**MYH1 – Myosin-1 in Equus caballus [Q8MJV0]**

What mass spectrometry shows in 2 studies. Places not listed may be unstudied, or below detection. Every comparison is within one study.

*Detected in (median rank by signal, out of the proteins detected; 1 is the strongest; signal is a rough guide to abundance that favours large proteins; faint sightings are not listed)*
  gluteal muscle: no. 1 of 310 (1 study)
  left atrium: no. 880 of 3100 (1 study)
  left ventricle: no. 1100 of 2700 (1 study)
  right atrium: no. 1200 of 3000 (1 study)